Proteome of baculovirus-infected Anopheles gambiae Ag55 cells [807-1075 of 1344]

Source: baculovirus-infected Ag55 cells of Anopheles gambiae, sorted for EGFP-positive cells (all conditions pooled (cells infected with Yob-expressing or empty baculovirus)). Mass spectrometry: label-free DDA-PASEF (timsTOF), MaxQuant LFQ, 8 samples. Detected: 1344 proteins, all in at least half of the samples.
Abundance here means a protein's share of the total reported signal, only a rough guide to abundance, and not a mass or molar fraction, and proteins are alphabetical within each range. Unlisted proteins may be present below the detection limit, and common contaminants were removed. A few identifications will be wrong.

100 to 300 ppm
ABCC7 ATP-binding cassette transporter (ABC transporter) family C mem
ABCD2 ATP-binding cassette transporter (ABC transporter) family D member
ABCF1 ATP-binding cassette transporter (ABC transporter) family F mem
ABCF3 ATP-binding cassette transporter (ABC transporter) family F mem
AGAP000082-PA translation initiation factor eIF-2B subunit epsilon
AGAP000120-PA tubulin folding cofactor B
AGAP000173-PA
AGAP000179-PC Amidophosphoribosyltransferase
AGAP000252-PA oligopeptidase A
AGAP000291-PA Translocase of inner mitochondrial membrane 44 homolog (yeast)
AGAP000375-PA
AGAP000395-PA endoplasmic reticulum protein
AGAP000406-PA Rho-associated protein kinase
AGAP000433-PB Ras-related protein Rab-39B
AGAP000463-PA
AGAP000526-PA translation initiation factor 4B
AGAP000596-PB lysophosphatidylcholine acyltransferase / lyso-PAF acetyltransferase
AGAP000649-PA epimerase
AGAP000680-PA
AGAP000699-PB
AGAP000711-PA
AGAP000776-PA myosin VI
AGAP000781-PA mitochondrial import inner membrane translocase subunit Tim9
AGAP000812-PA calcium binding protein
AGAP000881-PA aldehyde dehydrogenase family 7 member A1
AGAP000909-PA endoplasmic reticulum resident protein 44 precursor
AGAP000943-PG chloride intracellular channel
AGAP000985-PA ARP2 actin-related protein 2 homolog
AGAP001064-PA Transmembrane emp24 domain-containing protein 10 precursor
AGAP001299-PA mannose-1-phosphate guanylyltransferase
AGAP001313-PA Muscular protein 20
AGAP001460-PA
AGAP001713-PD stearoyl-CoA desaturase (delta-9 desaturase)
AGAP001744-PA cytochrome c oxidase assembly protein subunit 15
AGAP001780-PA
AGAP001986-PA nuclear protein localization protein 4 homolog
AGAP002015-PA dynein heavy chain 1, cytosolic
AGAP002067-PA cell cycle progression
AGAP002078-PA 14 kDa phosphohistidine phosphatase
AGAP002113-PC cytochrome b5
AGAP002183-PA Signal recognition particle subunit SRP68
AGAP002185-PA developmentally-regulated GTP-binding protein 2
AGAP002308-PA Pyrroline-5-carboxylate reductase
AGAP002363-PA
AGAP002408-PA
AGAP002504-PA tRNA (cytosine34-C5)-methyltransferase
AGAP002568-PA Nat13 protein
AGAP002761-PA 3-methylcrotonyl-CoA carboxylase beta subunit
AGAP002764-PA
AGAP002879-PC cathepsin F
AGAP002908-PA splicing factor U2AF 65 kDa subunit
AGAP002933-PA 2-oxoglutarate and iron-dependent oxygenase domain-containing protein 1
AGAP002959-PA Squamous cell carcinoma antigen recognized by T-cells 3
AGAP003018-PB dynamin GTPase
AGAP003036-PA histone deacetylase complex subunit SAP18
AGAP003089-PA ATP-dependent RNA helicase
AGAP003093-PA replication factor C subunit 2/4
AGAP003192-PA alpha-soluble NSF attachment protein
AGAP003218-PA
AGAP003415-PA
AGAP003459-PA nuclear pore complex protein Nup93
AGAP003478-PA CDP-diacylglycerol--inositol 3-phosphatidyltransferase
AGAP003488-PA nucleotide exchange factor SIL1
AGAP003492-PD facilitated glucose transporter (solute carrier family 2)
AGAP003623-PA long-chain acyl-CoA synthetase
AGAP003663-PA ATP-dependent RNA helicase DBP2
AGAP003742-PA regulator of chromosome condensation
AGAP003758-PA
AGAP003759-PA juvenile hormone-inducible protein
AGAP003779-PA serine/threonine-protein phosphatase 4 catalytic subunit
AGAP003823-PB influenza virus NS1A-binding protein
AGAP003826-PA proteasome assembly chaperone 2
AGAP003919-PA
AGAP004028-PB intron-binding protein aquarius
AGAP004097-PA 3-hydroxyisobutyryl-CoA hydrolase, mitochondrial
AGAP004175-PA uridine monophosphate synthetase
AGAP004236-PA
AGAP004275-PA DNA replication licensing factor MCM2
AGAP004311-PA phosphopantothenate-cysteine ligase
AGAP004483-PA Lethal giant larvae
AGAP004487-PA SNX5 protein
AGAP004609-PA protein kinase C substrate 80K-H
AGAP004610-PA signal recognition particle subunit SRP54
AGAP004677-PB methylenetetrahydrofolate dehydrogenase(NAD+) / 5,10-methenyltetrahydrofolate
AGAP004710-PA ubiquinol-cytochrome c reductase subunit 9
AGAP004750-PB Translation initiation factor 4G
AGAP004774-PA host cell factor
AGAP004775-PB Xaa-Pro dipeptidase
AGAP004812-PA
AGAP004824-PA translation initiation factor 5B
AGAP004842-PA ubiquinone biosynthesis protein COQ9, mitochondrial
AGAP004933-PA ankyrin repeat and MYND domain-containing protein 2
AGAP004940-PA
AGAP004992-PA microsomal prostaglandin-E synthase 2
AGAP005005-PA
AGAP005029-PB serine-threonine kinase receptor-associated protein
AGAP005144-PA replication factor C subunit 3/5
AGAP005191-PA exosome complex exonuclease DIS3/RRP44
AGAP005209-PA Uridine kinase
AGAP005282-PA guanine deaminase
AGAP005325-PA
AGAP005364-PA protein BAT5
AGAP005402-PA coiled-coil domain-containing protein 58
AGAP005523-PA small nuclear ribonucleoprotein B and B
AGAP005621-PA NADH dehydrogenase (ubiquinone) 1 alpha subcomplex 5
AGAP005640-PA pre-mRNA-processing factor 6
AGAP005652-PA ATP-dependent RNA helicase DDX5/DBP2
AGAP005743-PA tRNA pseudouridine13 synthase
AGAP005813-PA FeS cluster assembly scaffold IscU
AGAP005838-PA
AGAP005894-PA electron-transferring-flavoprotein dehydrogenase
AGAP005913-PA guanine nucleotide-binding protein G(I)/G(S)/G(T) subunit beta-1
AGAP005979-PA
AGAP006017-PA serine/threonine-protein phosphatase 6 regulatory subunit 3
AGAP006040-PA peroxisomal membrane protein 2
AGAP006042-PA
AGAP006092-PA U3 small nucleolar RNA-associated protein 4
AGAP006104-PA mitochondrial carnitine/acylcarnitine carrier protein
AGAP006108-PA
AGAP006117-PA
AGAP006246-PA Sorcin
AGAP006365-PA RNA-binding protein 8A
AGAP006445-PA COP9 signalosome complex subunit 3
AGAP006511-PA histone deacetylase 1/2
AGAP006518-PA charged multivesicular body protein 1
AGAP006646 Probable hydroxyacid-oxoacid transhydrogenase, mitochondrial
AGAP006715-PA serine/threonine-protein kinase OSR1/STK39
AGAP006817-PA FACT complex subunit SPT16
AGAP006918-PA NADH dehydrogenase (ubiquinone) 1 alpha subcomplex 8
AGAP006963-PA mitochondrial carrier homolog 1
AGAP007097-PA translation initiation factor eIF-2B subunit beta
AGAP007107-PA DnaJ homolog subfamily B member 4
AGAP007125-PA glutamate-rich WD repeat-containing protein 1
AGAP007128 Ribosome biogenesis protein BOP1 homolog
AGAP007131-PA AP-2 complex subunit mu-1
AGAP007143-PA
AGAP007172-PB translation initiation factor 4E
AGAP007297-PA NADH dehydrogenase (ubiquinone) 1 beta subcomplex 5
AGAP007309-PA succinate dehydrogenase (ubiquinone) iron-sulfur subunit
AGAP007325-PB
AGAP007374-PA glucuronosyltransferase
AGAP007474-PA Talin-1
AGAP007477-PA replication factor C subunit 2/4
AGAP007494-PA
AGAP007499-PA chloride channel 7
AGAP007534-PC
AGAP007541-PA DnaJ homolog subfamily C member 2
AGAP007574-PA NADH dehydrogenase (ubiquinone) 1 beta subcomplex 7
AGAP007575-PA
AGAP007596-PA septin 7
AGAP007644-PA mRNA turnover protein 4
AGAP007666-PA calcyphosin-like protein
AGAP007727-PA cullin 4
AGAP007806-PA myosin light chain, invertebrate
AGAP007868-PA 2-hydroxyglutarate dehydrogenase
AGAP007885-PA ER membrane protein complex subunit 3
AGAP007939-PA starch phosphorylase
AGAP007948-PA NET1-associated nuclear protein 1 (U3 small nucleolar RNA-associated protein 1
AGAP007958-PA acyl-CoA oxidase
AGAP007999-PA Nuclear pore complex protein Nup155
AGAP008006-PA Hepatoma-derived GF
AGAP008007-PA Cullin 1
AGAP008090-PA nuclear pore complex protein Nup205
AGAP008124-PA Chitinase domain-containing protein 1
AGAP008137-PB Niemann-Pick C1 protein
AGAP008149-PA Protein phosphatase 1B (formerly 2C)
AGAP008252-PA Protein of unknown function DUF255
AGAP008305-PA Phosphoglucomutase
AGAP008324-PA enhancer of mRNA-decapping protein 4
AGAP008327-PA DnaJ homolog subfamily B member 11
AGAP008598-PA COP9 signalosome complex subunit
AGAP008615-PA Canopy homolog 2
AGAP008687-PA actin-like protein 6B
AGAP008803-PA
AGAP008822-PA FK506-binding protein 14
AGAP008908-PA actin-related protein 2/3 complex subunit 1A
AGAP008932-PA WD repeat and FYVE domain-containing protein 2
AGAP009004-PA U3 small nucleolar RNA-associated protein 10
AGAP009019-PA ATP-dependent Clp protease, protease subunit
AGAP009047-PA replication factor C subunit 3/5
AGAP009073-PA
AGAP009159-PA AMP dependent ligase
AGAP009236-PA engulfment and cell motility protein
AGAP009254-PA
AGAP009380-PA cellular retinaldehyde-binding protein
AGAP009497-PA mitochondrial import receptor subunit TOM70
AGAP009600-PA ATP-dependent RNA helicase DOB1
AGAP009610-PA glyoxylate/hydroxypyruvate reductase
AGAP009742-PA splicing factor, arginine/serine-rich 2
AGAP010064-PA DNA-directed RNA polymerases I, II, and III subunit RPABC1
AGAP010087-PA phosphatidylinositol-binding clathrin assembly protein
AGAP010214-PA
AGAP010258-PA kinesin light chain
AGAP010386-PA Translocating chain-associated membrane protein 2
AGAP010403-PA enoyl-CoA hydratase domain-containing protein 3, mitochondrial
AGAP010420-PA valyl-tRNA synthetase
AGAP010428-PA 1,4-alpha-glucan branching enzyme
AGAP010491-PA N-acetyltransferase 10
AGAP010544-PA cell cycle arrest protein BUB3
AGAP010553-PA poly(U)-binding-splicing factor PUF60
AGAP010558-PA ER membrane protein complex subunit 4
AGAP010677-PA ANK_REP_REGION domain-containing protein
AGAP010681-PA 5-nucleotidase
AGAP010700-PA SWI/SNF-related matrix-associated actin-dependent regulator of chromatin
AGAP010755-PA protein mago nashi
AGAP010792-PA NADH dehydrogenase (ubiquinone) 1 alpha subcomplex 9
AGAP010866-PA 6-phosphogluconolactonase
AGAP010934-PA
AGAP011053-PA
AGAP011105-PA guanylate kinase
AGAP011115-PA
AGAP011165-PA Prefoldin subunit 3
AGAP011248-PA
AGAP011315-PA
AGAP011350-PA 4-nitrophenyl phosphatase
AGAP011352-PA glucosamine--fructose-6-phosphate aminotransferase (isomerizing)
AGAP011358-PA
AGAP011447-PA protein DEK
AGAP011521-PA 28 kDa heat-and acid-stable phosphoprotein
AGAP011677-PA
AGAP011729-PA Nonspecific nucleoside hydrolase
AGAP011767-PA protein farnesyltransferase/geranylgeranyltransferase type-1 subunit alpha
AGAP011822-PA proteasome component ECM29
AGAP011895-PA Uroporphyrinogen decarboxylase
AGAP012111-PA sphingolipid delta-4 desaturase
AGAP012146-PA phosphatidylserine synthase 1
AGAP012208-PA glycosyltransferase 25 family member
AGAP012235-PA prefoldin 6
AGAP012335-PA structure-specific recognition protein 1
AGAP012369-PA pre-mRNA-splicing factor SYF1
AGAP012374-PA NADH dehydrogenase (ubiquinone) 1 beta subcomplex 3
AGAP012684-PA vesicle-fusing ATPase
AGAP012823-PA NADH dehydrogenase 1 alpha subcomplex subunit 2
AGAP012858-PA
AGAP013122-PA sulfatase modifying factor 1
AGAP013212-PA Import inner membrane translocase subunit Tim16
AGAP013467-PA
AGAP028024-PA
AGAP028133-PA
AGAP028194-PA
AGAP028511-PA
AGAP028617-PA Sortilin-related receptor
AGAP029565-PA
AGAP029602-PA
AGAP029758-PA Acyl-coenzyme A oxidase
AGAP029814-PA SUN domain-containing protein
AGAP029921-PA Torsin A
ANXB9 annexin B9
AP7862
CYP12F1 cytochrome P450
CYP302A1 cytochrome P450
CYP304C1 cytochrome P450
DCTN2-p50 Dynactin subunit 2
Gnpda1 Glucosamine-6-phosphate deaminase
GSTD3 glutathione S-transferase delta class 3
GSTE3 glutathione S-transferase epsilon class 3
GSTT1 glutathione S-transferase theta class 1
Hex-A hexokinase
mbf1 multiprotein bridging factor 1
Mcm6 DNA replication licensing factor Mcm6
mRpS27 28S ribosomal protein S27, mitochondrial
NADH_dehyd NADH dehydrogenase
NIT8492;AGAP012801-PA
RpL8 Large ribosomal subunit protein uL2
Sply sphingosine-1-phosphate lyase
STAT2 JAKSTAT pathway signalling transcription factor
Ubqn ubiquilin
VhaAC45 vacuolar H+ ATPase AC45 accessory subunit
Vps35 vacuolar protein sorting 35